== Rfpl4a – Ret finger protein-like 4A in Mus musculus [Q8VH31] ==

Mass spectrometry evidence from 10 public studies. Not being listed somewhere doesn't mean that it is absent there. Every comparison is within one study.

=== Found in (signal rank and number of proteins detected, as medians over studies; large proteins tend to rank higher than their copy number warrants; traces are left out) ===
late 1-cell embryo  #300 of 5200 (2 studies, 280 to 320)
MII oocytes  #340 of 5200 (3 studies, 240 to 740)
oocytes and preimplantation embryos  #330 of 2600 (1 study)
late 2-cell embryo  #580 of 5200 (2 studies, 510 to 650)
1-cell embryo  #640 of 2000 (2 studies, 610 to 670)
morula  #1200 of 4300 (2 studies, 1100 to 1300)
2-cell embryo  #810 of 1800 (2 studies, 690 to 940)
metaphase II oocytes  #790 of 1600 (1 study)
oocytes  #1100 of 2000 (3 studies, 260 to 1200)
full-grown oocytes  #2600 of 4200 (1 study)

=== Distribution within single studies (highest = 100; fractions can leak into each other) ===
late 1-cell embryo 100, MII oocytes 98, late 2-cell embryo 51, 4-cell embryo 41, down to blastocyst 8

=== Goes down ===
cycloheximide (9 h) vs untreated (9 h) — cultured early preimplantation embryos of mice — 2.5-fold (n=2)
cycloheximide (12 h) vs untreated (12 h) — cultured early preimplantation embryos of mice — 2.6-fold (n=2)
late 2-cell embryos vs late 1-cell embryos — late 2-cell embryos of B6D2F1 mice vs late 1-cell embryos of B6D2F1 mice — 1.7-fold (n=2)
late 2-cell embryo vs late 1-cell embryo — mouse oocytes and preimplantation embryos — 1.9-fold (n=3)
4F mini-oocytes (day 21) vs in vivo fully grown oocytes — oocyte-like cells (mini-oocytes) induced in culture from mouse embryonic stem cells vs fully grown oocytes collected from ovaries of mice — 4.8-fold (n=3)
8F mini-oocytes (day 21) vs in vivo fully grown oocytes — oocyte-like cells (mini-oocytes) induced in culture from mouse embryonic stem cells vs fully grown oocytes collected from ovaries of mice — 3.7-fold (n=3)
postnatal day 15 vs day 10 — oocytes isolated from mouse ovaries — 2.3-fold (n=6)